Drosophila melanogaster l(1)G0255 Fumarate hydratase

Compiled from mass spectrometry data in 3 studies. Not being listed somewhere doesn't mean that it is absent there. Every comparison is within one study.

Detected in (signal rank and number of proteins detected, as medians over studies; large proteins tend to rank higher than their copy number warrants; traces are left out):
• whole body | #190 of 3100 (1 study)
• female reproductive tract | #820 of 1700 (1 study)
• male accessory gland | #810 of 1500 (1 study)

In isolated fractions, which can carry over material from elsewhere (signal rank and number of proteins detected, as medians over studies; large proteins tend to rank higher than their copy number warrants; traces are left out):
• L2-4 cells, membranes | #450 of 3900 (1 study)
• L2-4 cells, soluble nuclear extract | #520 of 3800 (1 study)
• L2-4 cells, chromatin | #540 of 3400 (1 study)
• L2-4 cells, cytoplasm | #720 of 3300 (1 study)
• L2-4 cells, final pellet | #720 of 3300 (1 study)